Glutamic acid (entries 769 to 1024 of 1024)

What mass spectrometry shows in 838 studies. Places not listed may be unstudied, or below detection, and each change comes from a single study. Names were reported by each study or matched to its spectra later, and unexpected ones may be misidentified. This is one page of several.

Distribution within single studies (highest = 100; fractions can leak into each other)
Canis lupus familiaris: ileum 100, duodenum 70, colon 5, rectum 4
Quercus ilex: leaf 100, root 85, acorn 48
Mus musculus: kidney 100, heart 92, lung 58, liver 42
Mus musculus: kidney interstitial fluid interstitial fluid 100, heart interstitial fluid interstitial fluid 67, liver interstitial fluid interstitial fluid 37, lung interstitial fluid interstitial fluid 36

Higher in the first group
FACS-sorted alveolar macrophages from bronchoalveolar lavage of adult mice | Tfam knockout vs wild type | 1.9× (n=3)
biofilms of Escherichia coli grown for 72 h in CFA medium | 0.15% MgSO4 vs 0.01% MgSO4 | 1.7× (n=5)
biofilms of Escherichia coli grown for 72 h in CFA medium | 0.25% MgSO4 vs 0.01% MgSO4 | 2× (n=5)
biofilms of Escherichia coli grown for 72 h in CFA medium | 0.40% MgSO4 vs 0.01% MgSO4 | 1.8× (n=5)
biofilms of Escherichia coli grown for 72 h in CFA medium | 0.50% MgSO4 vs 0.01% MgSO4 | 1.9× (n=5)
blood plasma of rats after vertical sleeve gastrectomy vs blood plasma of rats after sham surgery | vertical sleeve gastrectomy vs sham surgery, both fasted overnight | 1.8× (n=6)
blood plasma of rats after vertical sleeve gastrectomy vs blood plasma of rats after sham surgery | vertical sleeve gastrectomy vs sham surgery, both refed for 2 hours | 2.1× (n=6)
blood plasma of obese adults vs blood plasma of lean adults without neuropathy | obesity without neuropathy vs lean controls | 2.1× (n=43)
blood plasma of obese adults vs blood plasma of lean adults without neuropathy | obese with neuropathy vs lean controls | 2.1× (n=43)
blood plasma of patients with stable angina after percutaneous coronary intervention | recurrent angina vs angina-free at 9 months after PCI | 1.6× (n=210)
fasting blood plasma of adult humans | type 2 diabetes vs healthy control | 1.7× (n=30)
blood plasma of children and adolescents | lean NAFLD vs healthy control | 1.8× (n=9)
serum of adult mice | chronic 1% CCl4 vs olive oil control | 2.4× (n=6)
serum of adult mice | chronic 5% CCl4 vs olive oil control | 3.1× (n=6)
serum of adult mice | chronic 10% CCl4 vs olive oil control | 5× (n=6)
serum of adult mice | acute 1% CCl4 (single dose) vs olive oil control | 3.5× (n=6)
serum of adult mice | acute 5% CCl4 (single dose) vs olive oil control | 4.9× (n=6)
mouse bone marrow-derived macrophages | Nos2 knockout vs wild type, both with LPS for 24 h | 1.9× (n=5)
bone marrow-derived macrophages from C57BL/6J mice | IL-4 (20 ng/ml, 16 h) vs untreated, in wild-type | 1.5× (n=4)
bone marrow-derived macrophages from tamoxifen-induced Cre RagA knockout mice | heat-killed E. coli (18 h) vs untreated, in RagA knockout | 1.6× (n=6)
bone marrow-derived macrophages from mice | killed Citrobacter rodentium (4 h) vs untreated | 3.2× (n=4)
culture medium of human Caco-2 cells | 200 nM Bxa protein vs buffer control | 1.5× (n=3)
CD8 T cells purified from mice | graft-versus-host disease (day 7) vs naive T cells | 2.1× (n=3)
CD8+ T cells purified from mouse spleen and stimulated with anti-CD3 for 72 h | Sirt2 knockout vs wild type | 3.5× (n=4)
human CD8+ T cells cultured and transduced with lentivirus | PRODH2 overexpression vs empty vector control | 4× (n=5)
cecal contents of C57BL/6 mice | DSS colitis (1.5% DSS for 5 days) vs control | 8× (n=5)
cecal contents of adult male Swiss Webster mice | conventional microbiota vs germ-free | 2.1× (n=3)
cecal contents of adult male Swiss Webster mice | Clostridium sporogenes mono-colonization vs germ-free | 1.6× (n=4)
cecal contents of adult male Swiss Webster mice | five-member bacterial community vs germ-free | 1.7× (n=9)
cecal contents of adult male Swiss Webster mice | six-member bacterial community vs germ-free | 2× (n=9)
cecum content of 12-week-old mice | simplified microbiota colonization vs germ-free | 2× (n=8)
cecal contents of male 129S6 mice fed a high-fat diet vs cecal contents of male C57BL/6J mice fed a high-fat diet | 129S6 vs C57BL/6J | 1.7× (n=6)
colon tissue of adult Acod1-/- C57BL/6 mice | Citrobacter rodentium infection vs untreated, in Acod1-/- mice | 1.7× (n=5)
Salmonella Typhimurium ATCC 14028 cells grown in Luria-Bertani medium | LPM virulence-inducing medium (20 h) vs LB rich medium | 1.9× (n=3)
Salmonella Typhimurium ATCC 14028 cells grown in Luria-Bertani medium | LPM 20 h vs LPM 4 h | 2.4× (n=3)
Staphylococcus aureus cells grown 4 h in tryptic soy broth without dextrose | nos complement vs nos mutant | 2.6× (n=3)
intracellular metabolites of Sinorhizobium meliloti Rm2011 cells grown in M9 minimal medium with sucrose | pSymA deletion vs wild type | 1.6× (n=5)
Fusobacterium nucleatum subsp. nucleatum ATCC 25586 cells grown in defined medium in a Transwell lower chamber | co-culture with S. gordonii and V. parvula vs F. nucleatum alone | 2.2× (n=3)
Vibrio cholerae cells grown in LB medium | VcdP expression vs empty plasmid in vcdRP deletion, stationary phase | 4.4× (n=3)
culture supernatant of Clostridium innocuum grown anaerobically in modified BHI broth vs uninoculated modified BHI broth processed like culture supernatants | Clostridium innocuum culture vs uninoculated medium | 2.2× (n=4)
culture supernatant of Bacteroides caecimuris grown anaerobically in modified BHI broth vs uninoculated modified BHI broth processed like culture supernatants | Bacteroides caecimuris culture vs uninoculated medium | 2.2× (n=4)
culture supernatant of Enterococcus faecalis grown anaerobically in modified BHI broth vs uninoculated modified BHI broth processed like culture supernatants | Enterococcus faecalis culture vs uninoculated medium | 1.6× (n=4)
culture supernatant of Enterocloster clostridioformis grown anaerobically in modified BHI broth vs uninoculated modified BHI broth processed like culture supernatants | Enterocloster clostridioformis culture vs uninoculated medium | 1.7× (n=4)
culture supernatant of Eggerthella lenta in defined EDM1 medium | DSM 2243 culture vs uninoculated medium, both with 0 mM acetate at 50 h | 3× (n=3)
culture supernatant of Eggerthella lenta in defined EDM1 medium | AB8n2 culture vs uninoculated medium, both with 0 mM acetate at 50 h | 2.5× (n=3)
culture supernatant of Eggerthella lenta in defined EDM1 medium | Valencia culture vs uninoculated medium, both with 0 mM acetate at 50 h | 2.8× (n=3)
culture supernatant of Eggerthella lenta in defined EDM1 medium | DSM 2243 culture vs uninoculated medium, both with 10 mM acetate at 50 h | 2.6× (n=3); this study has 7 more such comparisons
met6 knockout Saccharomyces cerevisiae CEN.PK cells | 2 h methionine removal vs 0 h (methionine-supplemented) | 1.6× (n=3)
met6 knockout Saccharomyces cerevisiae CEN.PK cells | 4 h methionine removal vs 0 h (methionine-supplemented) | 4.2× (n=3)
met6 knockout Saccharomyces cerevisiae CEN.PK cells | 15 h methionine removal vs 0 h (methionine-supplemented) | 4× (n=3)
SAM1 SAM2 double-knockout Saccharomyces cerevisiae cells (CEN.PK) | 2 h after SAM withdrawal vs 0 h | 1.6× (n=3)
SAM1 SAM2 double-knockout Saccharomyces cerevisiae cells (CEN.PK) | 4 h after SAM withdrawal vs 0 h | 2.9× (n=3)
SAM1 SAM2 double-knockout Saccharomyces cerevisiae cells (CEN.PK) | 6 h after SAM withdrawal vs 0 h | 3.5× (n=3)
SAM1 SAM2 double-knockout Saccharomyces cerevisiae cells (CEN.PK) | 15 h after SAM withdrawal vs 0 h | 2.4× (n=3)
Breviolum minutum cultures (strain RT2) grown in F/2 medium | antibiotic mix plus Triton X-100 vs untreated | 2.7× (n=5)
Symbiodinium microadriaticum cultures (strain RT61) grown in F/2 medium | antibiotic mix plus Triton X-100 vs untreated | 1.9× (n=5)
Cobetia sp. OBi1 cell pellets grown in minimal seawater medium | glucose plus homarine vs glucose alone | 3.5× (n=3)
complete vascular smooth muscle cell growth medium vs complete vascular smooth muscle cell growth medium, not exposed to cells | medium conditioned 24 h by pulmonary artery smooth muscle cells vs fresh growth medium | 2.9× (n=3)
culture medium of human DIPG XVII H3K27M glioma cells | glutamine-free medium with alpha-ketoglutarate vs regular medium with glutamine | 64× (n=3)
culture supernatant of human A+ erythrocyte cultures | Babesia divergens infection vs uninfected | 3.7× (n=5)
esophageal mucosa tissue from people with or without esophageal squamous cell carcinoma | early stage ESCC tumour vs normal tissue | 1.7× (n=16)
stool of healthy adult volunteers | exclusive enteral nutrition diet vs omnivore diet | 1.6× (n=10)
feces of adult male Swiss Webster mice | conventional microbiota vs germ-free | 2.1× (n=3)
feces of adult male Swiss Webster mice | Clostridium sporogenes mono-colonization vs germ-free | 1.5× (n=4)
feces of adult male Swiss Webster mice | six-member bacterial community vs germ-free | 3.4× (n=3)
stool of people with primary Clostridioides difficile infection | week 4 vs week 1 after diagnosis | 1.6× (n=36)
feces of infants and young children | age 2 months vs birth | 1.5× (n=40)
feces of infants and young children | age 6 months vs birth | 1.9× (n=40)
feces of adult male C57BL/6 mice | specific pathogen free microbiota vs germ-free | 2.3× (n=6)
gastrocnemius muscle of mice | muscle insulin receptor and IGF-1 receptor double knockout vs control, both saline-treated | 3.3× (n=6)
gastrocnemius muscle of adult male mice | mdx vs C57BL10 control, both sedentary | 1.8× (n=5)
HY19636 mouse pancreatic ductal adenocarcinoma cells | DON vs untreated | 1.5× (n=3)
HY19636 mouse pancreatic ductal adenocarcinoma cells | DRP-104 vs untreated | 1.6× (n=3)
magnetically purified Plasmodium falciparum 3D7 trophozoite-infected human red blood cells vs uninfected human red blood cells | P. falciparum-infected vs uninfected red blood cells, both untreated | 7.1× (n=3, technical repeats)
intestine of adult zebrafish | antimicrobials vs untreated control | 1.7× (n=8)
perfusate of isolated pig kidneys perfused normothermically with autologous whole blood | 60 min warm ischemia vs no ischemia, after 240 min of perfusion | 6.7× (n=6)
perfusate of isolated pig kidneys perfused normothermically with autologous whole blood | 22 h cold ischemia vs no ischemia, after 60 min of perfusion | 2.1× (n=6)
perfusate of isolated pig kidneys perfused normothermically with autologous whole blood | 60 min warm ischemia vs no ischemia, after 60 min of perfusion | 6× (n=6)
perfusate of isolated pig kidneys perfused normothermically with autologous whole blood | 240 min vs baseline of perfusion, warm ischemia kidneys | 6.4× (n=6)
red blood cell based perfusate of isolated normothermically perfused pig kidneys | warm ischemia vs control kidneys, at 4 h of perfusion | 3.5× (n=3)
red blood cell based perfusate of isolated normothermically perfused pig kidneys | 4 h of perfusion vs baseline in warm ischemia kidneys | 4.6× (n=3)
red blood cell based perfusate of isolated normothermically perfused pig kidneys | 4 h of perfusion vs baseline in cold ischemia kidneys | 2× (n=4)
perfusate of normothermically perfused human kidneys donated after circulatory death and not used for transplantation | 60 min of perfusion vs baseline, kidneys donated after circulatory death | 3.3× (n=4)
perfusate of normothermically perfused human kidneys donated after circulatory death and not used for transplantation | 2 h of perfusion vs baseline, kidneys donated after circulatory death | 2.7× (n=4)
perfusate of normothermically perfused human kidneys donated after circulatory death and not used for transplantation | 4 h of perfusion vs baseline, kidneys donated after circulatory death | 2.7× (n=4)
liver of adult male C57BL/6J mice | CDAHFD for 4 weeks vs standard chow diet | 2.3× (n=6)
liver of adult male C57BL/6J mice | CDAHFD for 8 weeks vs standard chow diet | 2× (n=6)
liver of adult male C57BL/6J mice | CDAHFD for 12 weeks vs standard chow diet | 2× (n=6)
liver of adult male C57BL/6J mice fasted 16 h and then fed a liquid diet | streptozotocin-induced diabetes vs non-diabetic, both on normal control diet | 1.7× (n=8)
liver of C57BL/6 mice | day 1 vs day 7 after birth | 2.1× (n=3)
liver of mice | chronic 1% CCl4 vs olive oil control | 1.8× (n=6)
liver of mice | chronic 5% CCl4 vs olive oil control | 1.8× (n=6)
liver of mice | chronic 10% CCl4 vs olive oil control | 2.2× (n=6)
liver of mice | acute 5% CCl4 vs olive oil control | 6.3× (n=6)
liver of adult male C57BL/6J mice | CSF1-Fc vs saline, both fed | 2.7× (n=4)
liver of adult zebrafish | antimicrobials vs untreated control | 2.8× (n=8)
liver of male wild-type C57BL/6N mice | TCDD (30 µg/kg) vs vehicle in wild-type mice | 1.9× (n=5)
liver of male Pkm DRE-deletion (PkmΔDRE) mice | TCDD (30 µg/kg) vs vehicle in PkmΔDRE mice | 1.7× (n=5)
mouse erythroleukemia (MEL) cells | SHIN1 (1.25 uM) vs vehicle, both in 2000 nM folic acid | 1.8× (n=3)
primary mesenchymal stem cells from rats cultured on titanium substrates | BPTES@MNT/PGA coating vs BPTES@MNT coating | 1.6× (n=5)
human NALM6 leukemia cells | BCS vs vehicle | 1.6× (n=3)
quadriceps muscle of 6-month-old male DBA/2J-mdx mice | once-daily prednisone vs vehicle | 1.6× (n=3)
seeds of cowpea (Vigna unguiculata) | germinated 24 h (30 °C, 6 h light, 110% water) vs soaked 5 h | 13× (n=3)
seeds of cowpea (Vigna unguiculata) | 35 °C vs 25 °C germination, both dark and 80% water | 2.4× (n=3)
seeds of Lens culinaris cv. Anicia | early imbibition at 25°C (12 h) vs dry seeds | 13× (n=3)
seeds of Lens culinaris cv. Anicia | late (24 h) vs early (12 h) imbibition at 25°C | 1.6× (n=3)
seeds of Lens culinaris cv. Anicia | early imbibition at 30°C (8 h) vs dry seeds | 15× (n=3)
12-day-old Arabidopsis thaliana Col-0 seedlings | acc1-5 mutant vs wild type | 2.4× (n=7)
gastrocnemius muscle of mice | muscle insulin receptor and IGF-1 receptor double knockout vs floxed control, both given saline | 3.1× (n=6)
skeletal muscle of mice | muscle insulin receptor and IGF-1 receptor double knockout vs control | 5.3× (n=6)
skeletal muscle of mice | muscle quintuple knockout (IR, IGF1R, FoxO1/3/4) vs control | 2.3× (n=6)
skeletal muscle of mice | streptozotocin vs control | 2.2× (n=6)
skeletal muscle of mice | muscle IR, IGF1R, FoxO1/3/4 quintuple knockout vs control | 1.7× (n=6)
splenic B cells from mice, purified and stimulated in culture for 24 h with IL-4, IL-5, anti-IgM and anti-CD40 | Tfam knockout vs wild type | 4.2× (n=3)
particulate microbial community from surface seawater at an equatorial North Pacific station near 2.6°N | 96 h incubation with 13C7,15N-homarine vs T0 with 13C7,15N-homarine | 2.7× (n=3)
urine of adult male Swiss Webster mice | six-member bacterial community vs germ-free | 3.5× (n=3)

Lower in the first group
mouse 3T3-L1 cells | MDI differentiation day 2 vs undifferentiated | 1.7× (n=3)
mouse 3T3-L1 cells | MDI differentiation day 4 vs undifferentiated | 4.7× (n=3)
mouse 3T3-L1 cells | MDI differentiation day 8 vs undifferentiated | 4.7× (n=3)
mouse 3T3-L1 cells | day 7 of differentiation vs day 0, control siRNA | 2.5× (n=3)
human A549 lung adenocarcinoma cells | amlodipine vs DMSO vehicle | 2.1× (n=12)
human A549 lung carcinoma cells | mild starvation medium for 16 h vs control medium | 1.5× (n=4)
human BIN-67 ovarian cancer cells | glutamine deprivation (24 h) vs untreated | 6.9× (n=4)
blood plasma of rats | bacitracin and streptomycin vs no antibiotics, both on normal diet | 1.8× (n=6)
plasma of adult women | luminal A breast cancer vs women without breast cancer | 1.6× (n=9)
plasma of adult women | luminal B breast cancer vs women without breast cancer | 1.9× (n=9)
serum of adult male C57BL/6J mice | continuous isoflurane anesthesia vs cervical dislocation | 1.5× (n=7)
serum of adult male C57BL/6J mice | isoflurane overdose vs cervical dislocation | 2.2× (n=7)
serum of adult male C57BL/6J mice | ketamine anesthesia vs cervical dislocation | 2.7× (n=7)
serum of mice | 8% hypoxia for 2 days vs normoxia | 1.8× (n=8)
serum of male C57BL/6 STAM-model mice at 7 weeks of age | STZ plus high-fat diet (STAM) vs control at 7 weeks of age | 1.9× (n=5)
bone marrow-derived macrophages from mice | LPS + IFN-gamma (18 h) vs untreated, in Hif1a knockout cells | 4.6× (n=4)
mouse bone marrow-derived macrophages | LPS (24 h) vs untreated, in wild type | 2.2× (n=5)
bone marrow-derived macrophages from mice, cultured with L929-conditioned medium | LPS priming and ATP stimulation vs untreated | 1.9× (n=4)
human iPSC-derived brain organoids | PTEN, TP53, CDKN2A and CDKN2B knockout vs wild type, both 1 month old | 2.6× (n=5)
human iPSC-derived brain organoids | PTEN and TP53 knockout vs wild type, both 4 months old | 1.7× (n=5)
human iPSC-derived brain organoids | PTEN, TP53, CDKN2A and CDKN2B knockout vs wild type, both 4 months old | 1.7× (n=5)
human BT-474 breast cancer cells | 0.05 µM rotenone vs untreated (24 h) | 2× (n=3)
human BT-474 breast cancer cells | 0.1 µM rotenone vs untreated (24 h) | 2× (n=3)
human BT-474 breast cancer cells | 1 µM rotenone vs untreated (24 h) | 1.8× (n=3)
human BT-474 breast cancer cells | 2 µM rotenone vs untreated (24 h) | 1.7× (n=3)
human BT-474 breast cancer cells | 5 µM rotenone vs untreated (24 h) | 1.7× (n=3)
mature seeds (caryopses) of rice | cultivar Kasalath (indica) vs cultivar Nipponbare (japonica) | 2.4× (n=4)
OT-I CD8+ T cells from mouse spleen and lymph nodes, activated in culture with anti-CD3 and anti-CD28 | GOT1 knockout vs wild type, activated for 24 h | 1.5× (n=3)
activated CD8+ T cells from mouse spleen and lymph nodes, cultured in vitro | GOT1 knockout vs wild type, in serine-free medium | 1.5× (n=3)
cecal contents of 129S1/SvImJ mice | high-fat diet (placebo water) vs chow diet | 2.4× (n=4)
cecal contents of C57BL/6J mice | high-fat diet (placebo water) vs chow diet | 3.5× (n=3)
cecal contents of 129S1/SvImJ mice | metronidazole vs placebo, both on high-fat diet | 1.8× (n=4)
cecal contents of 129S1/SvImJ mice | vancomycin vs placebo, both on high-fat diet | 2.5× (n=4)
cecal contents of gnotobiotic Swiss Webster mice colonized with B. thetaiotaomicron, C. sporogenes and E. coli | wild-type C. difficile R20291 infection vs uninfected | 1.9× (n=4)
cecal contents of gnotobiotic Swiss Webster mice colonized with B. thetaiotaomicron, C. sporogenes and E. coli | wild-type vs toxin-deficient C. difficile R20291 infection | 1.7× (n=5)
cecal contents of adult male Swiss Webster mice | Citrobacter portucalensis mono-colonization vs germ-free | 3.8× (n=8)
luminal contents of the cecum of C57BL/6 mice | amoxicillin vs vehicle | 1.9× (n=6)
cecal contents of germ-free BALB/c mice | fiber-rich vs fiber-free diet, both germ-free | 2.2× (n=4)
cecal contents of BALB/c mice colonized with a 14-member synthetic human gut microbiota vs cecal contents of germ-free BALB/c mice | 14SM colonization vs germ-free, both on fiber-free diet | 2.9× (n=4)
cortex of microwave-fixed adult mice | streptozotocin-induced type 1 diabetes vs vehicle | 1.6× (n=7)
Salmonella enterica serovar Typhimurium cells grown in M9 minimal medium | ridA knockout vs wild type | 1.5× (n=6)
Salmonella enterica cells grown in M9 minimal medium | ridA knockout vs wild type | 1.7× (n=6)
Staphylococcus aureus cells grown 4 h in tryptic soy broth without dextrose | nos mutant vs wild type | 2.1× (n=3)
cultured bloodstream-form Trypanosoma brucei brucei strain 427 cells | MIPS15 (1 µM, 5 h) vs DMSO | 1.9× (n=4)
Streptococcus gordonii DL1 cells grown in chemically defined medium with 0.2% glucose | 5% D-tagatose vs no D-tagatose, both with 0.2% glucose | 9.3× (n=4)
Bacillus subtilis yqgC sodA double mutant cells grown in LB | 0.15 mM MnCl2 vs untreated | 1.9× (n=3)
Bacillus subtilis CU1065 cells grown in LB | 0.15 mM MnCl2 for 60 min vs untreated, yqgC sodA deletion | 1.7× (n=3)
Porphyromonas gingivalis ATCC 33277 cells grown in TSB | curcumin vs untreated, 24 h anaerobic growth in TSB | 1.6× (n=3)
anaerobic liquid cultures of Fusobacterium nucleatum (cells and medium) | 48 h vs 6 h of growth in CHG medium | 100× (n=3)
anaerobic liquid cultures of Fusobacterium nucleatum (cells and medium) | 48 h vs 6 h of growth in Gifu medium | 120× (n=3)
anaerobic liquid cultures of Fusobacterium nucleatum (cells and medium) | 48 h vs 6 h of growth in Mega medium | 120× (n=3)
non-axenic Prochlorococcus MED4 cultures with associated heterotrophic bacteria | high-dose P-SSP7 infection vs no virus, 24 h | 2.7× (n=3)
non-axenic Prochlorococcus MED4 cultures with associated heterotrophic bacteria | high-dose P-SSP7 infection vs no virus, 36 h | 3× (n=3)
non-axenic Prochlorococcus MED4 cultures with associated heterotrophic bacteria | high-dose P-SSP7 infection vs no virus, 48 h | 5× (n=3)
culture supernatant of Cobetia sp. OBi1 grown in minimal seawater medium | homarine vs glucose as carbon source | 2.4× (n=3)
Ruegeria pomeroyi DSS-3 cells collected on filters from glucose minimal medium cultures | homarine vs glucose | 2.2× (n=3)
nuclear fraction of patient-derived H3K27M diffuse intrinsic pontine glioma cells | glutamine-free medium vs regular medium | 2.4× (n=6)
human DIPG IV H3K27M glioma cells | glutamine-free medium vs regular medium with glutamine | 12× (n=3)
human DIPG IV H3K27M glioma cells | glutamine-free medium with alpha-ketoglutarate vs regular medium with glutamine | 3.6× (n=3)
human DIPG XVII H3K27M glioma cells | glutamine-free medium vs regular medium with glutamine | 14× (n=3)
culture medium of human DIPG IV H3K27M glioma cells | glutamine-free medium vs regular medium with glutamine | 140× (n=3); this study has 2 more such comparisons
lineage-depleted erythroid progenitor cells from E14.5 mouse fetal liver, expanded in culture | SHIN1 (48 h) vs vehicle | 1.6× (n=3)
feces of healthy adult domestic shorthair cats | clindamycin with placebo (days 26-28) vs baseline | 18× (n=8)
feces of healthy adult domestic shorthair cats | clindamycin with synbiotic (days 26-28) vs baseline | 8.2× (n=8)
feces of healthy adult domestic shorthair research cats | clindamycin with placebo (end of 21-day treatment) vs baseline | 2.6× (n=4)
feces of gnotobiotic C57BL/6 mice colonized with ulcerative colitis patient gut microbiota | healthy human fecal microbiota transplantation vs untreated | 2.8× (n=9)
feces of adult male Swiss Webster mice | Citrobacter portucalensis mono-colonization vs germ-free | 8.1× (n=8)
stool of mice | 8 Gy irradiation vs not irradiated, both after saline infusion | 1.6× (n=4)
stool of mice | 10 Gy irradiation vs not irradiated, both after iron dextran infusion | 2.5× (n=4)
mouse Fh1-/- kidney-derived cell clones CL1 and CL19 vs mouse Fh1fl/fl kidney-derived cells | Fh1 knockout vs Fh1fl/fl, both with non-targeting siRNA | 3.7× (n=5)
flag leaves of stay-green bread wheat genotype | high temperature vs control temperature, 10 days | 1.9× (n=6)
gastrocnemius muscle of mice | high-fat diet vs control diet, both saline-treated | 2.3× (n=5)
gastrocnemius muscle of 4-month-old male C57BL/6J mice | 48 h fasting vs control | 2.1× (n=4)
gastrocnemius muscle of 4-month-old male C57BL/6J mice | Lewis lung carcinoma tumor-bearing vs control | 2.3× (n=4)
heads of adult Drosophila melanogaster flies | high-fat diet (cornmeal + 15% coconut oil) vs non-fat cornmeal diet | 2.4× (n=24)
hearts of Sprague-Dawley rats, ex vivo perfused | ischemia-reperfusion injury vs no injury, in sedentary rats | 1.7× (n=10)
hearts of Sprague-Dawley rats, ex vivo perfused | ischemia-reperfusion injury vs no injury, in exercise-trained rats | 1.5× (n=8)
hearts of aged (24-month-old) male C57BL/6J mice | LPS (1 mg/kg, 18 h) vs sham control | 1.5× (n=5)
human HEK293T cells | SDHB knockout vs wild type | 2.5× (n=6)
human HEK293T cells | UQCRC1 knockout vs wild type | 2.8× (n=6)
human HOG oligodendroglioma cells expressing empty vector | BAY 2402234 vs DMSO, in empty-vector cells | 1.6× (n=8)
human HT1080 cells | ML162 (10 µM, 2 h) vs DMSO | 1.6× (n=3)
human HT1080 cells | RSL3 (10 µM, 2 h) vs DMSO | 1.6× (n=3)
Fh1 floxed mouse kidney epithelial cells expressing Cas9 | Fh1 knockout vs Fh1 floxed, both with Cas9 only | 2.7× (n=3)
Fh1 floxed mouse kidney epithelial cells expressing Cas9 | Fh1 knockout vs Fh1 floxed, both with Cas9 only | 3× (n=3)
whole 5 dpf zebrafish larvae (pools of 10) | CID661578 (10 µM, 24 h) vs DMSO | 1.6× (n=6)
leaves of field-grown Panicum maximum plants | elevated CO2 (600 ppm) vs ambient CO2, 30 days | 3.8× (n=4)
liver of C57BL/6 mice | day 21 vs day 7 after birth | 3× (n=5)
liver of C57BL/6 mice | day 28 vs day 7 after birth | 2.7× (n=5)
liver of C57BL/6 mice | day 56 vs day 7 after birth | 5.4× (n=5)
liver of adult mice | intermittent fasting vs ad libitum feeding, in wild-type mice | 1.9× (n=4)
liver of adult male F344 rats | 8 weeks endurance training vs sedentary control | 1.6× (n=5)
lungs of 10-week-old female db/db mice vs lungs of 10-week-old female WT C57BL/6J mice | db/db vs WT, both exposed to room air | 1.6× (n=8)
lungs of adult female C57BL/6 mice | hyperoxia (>95% O2) vs room air, saline-treated | 1.7× (n=3)
human MCF7 breast cancer cells with PIK3CA | PIK3CA E545K mutant vs wild type | 1.9× (n=5)
human MDA-MB-231 breast cancer cells | hSPAR overexpression vs empty vector | 2× (n=3)
human MDA-MB-231 breast cancer cells | hSPAR-C overexpression vs empty vector | 2.4× (n=3)
human MDA-MB-453 breast cancer cells cultured with 13C11-tryptophan | TNFα + IL1β vs vehicle, 48 h, attached | 1.7× (n=3)
human MDA-MB-468 breast cancer cells | homocysteine medium (2 h) vs methionine medium | 1.5× (n=4)
human monocyte-derived macrophages differentiated with M-CSF | Leishmania donovani infection (36 h) vs uninfected | 2.3× (n=5)
mother bulbs of field-grown Corydalis yanhusuo | maturity period vs expansion period | 3.3× (n=3)
donated human platelet concentrates in plasma | 4 °C with agitation vs 22 °C with agitation, day 7 of storage | 1.6× (n=8)
donated human platelet concentrates in plasma | 4 °C without agitation vs 22 °C with agitation, day 7 of storage | 1.5× (n=8)
mouse RAW macrophage cells | compound C6 deubiquitinase inhibitor vs DMSO vehicle | 1.7× (n=5)
human A+ erythrocyte cultures (pellets) | Babesia divergens infection vs uninfected | 2.2× (n=4)
leukodepleted packed red blood cells from healthy adult donors in ACD-A/AS-3 additive solution, cold-stored | 42 days of cold storage vs 1 day | 1.6× (n=6)
retina of C57BL/6 mice | streptozotocin-induced diabetes (12 weeks) vs vehicle control | 1.7× (n=5)
particulate matter from incubated surface seawater microbial community, western Antarctic Peninsula | 3 °C and salinity 21 vs 0 °C and salinity 35 | 2.7× (n=3)
seeds of cowpea (Vigna unguiculata) | soaked 5 h vs control (unsoaked) seeds | 3.9× (n=3)
human SGBS cells differentiated in culture into adipocytes | rosiglitazone vs untreated differentiation | 3.4× (n=4)
small cell lung cancer cells derived from Rb1/Trp53 floxed (RP) mouse tumours | ASCL1-high neuroendocrine floaters vs ASCL1-low non-neuroendocrine stickers | 2.2× (n=10)
spleen of mice | 7 Gy irradiation vs not irradiated, both saline-infused | 2.4× (n=4)
spleen of mice | 8 Gy irradiation vs not irradiated, both saline-infused | 2.2× (n=4)
spleen of mice | 9 Gy irradiation vs not irradiated, both saline-infused | 3.1× (n=4)
spleen of mice | 10 Gy irradiation vs not irradiated, both saline-infused | 3.2× (n=4); this study has 4 more such comparisons
CD11b-positive macrophages isolated from spleen of female mice | Berkeley sickle cell disease vs wild type | 2.3× (n=10)
urine of fasted male mice | Ndufs4 knockout vs wild type | 1.5× (n=25)

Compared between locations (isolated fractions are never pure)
Mus musculus blood plasma | portal vein plasma vs cardiac plasma, both on chow diet | 2.8× higher (n=8)
gastrointestinal tract samples of dogs | colon vs ileum | 6.7× lower (n=6)
intestinal contents of healthy adult dogs | colon vs ileum | 6.3× lower (n=6)
Mus musculus tissue homogenate supernatant | galea vs brain, day 3 post-infection | 1.8× lower (n=5)
Mus musculus | kidney vs liver | 2.8× higher (n=3)
Mus musculus | kidney vs liver | 4.8× higher (n=3)
Quercus ilex | leaf vs acorn | 2.6× higher (n=3)
Mus musculus | liver vs kidney, both saline-treated | 6.8× lower (n=5)
Mus musculus | liver vs kidney | 4.6× lower (n=3)
Mus musculus | liver vs heart | 2.4× lower (n=8)
Mus musculus interstitial fluid | liver vs heart interstitial fluid | 2.4× lower (n=8)
Mus musculus | portal vein vs cardiac plasma, C57BL/6J mice | 2.4× higher (n=6)
Mus musculus | portal vein vs cardiac plasma, 129S1 mice | 2× higher (n=6)
Mus musculus | portal vein vs cardiac plasma, 129S6 mice | 2.3× higher (n=6)
particulate matter from sea-ice meltwater near Palmer Station, western Antarctic Peninsula vs particulate matter from surface seawater near Palmer Station, western Antarctic Peninsula | sea-ice meltwater vs seawater | 5.3× lower (n=3)
suspended particulate matter from the North Pacific Subtropical Gyre collected on 0.2 um filters | 175 m vs deep chlorophyll maximum | 2.4× lower (n=33)
Corydalis yanhusuo | son bulb vs mother bulb, expansion period | 2.5× lower (n=3)
Corydalis yanhusuo | son bulb vs mother bulb, maturity period | 2.1× higher (n=3)
Mus musculus | tumor interstitial fluid vs plasma | 12× higher (n=14)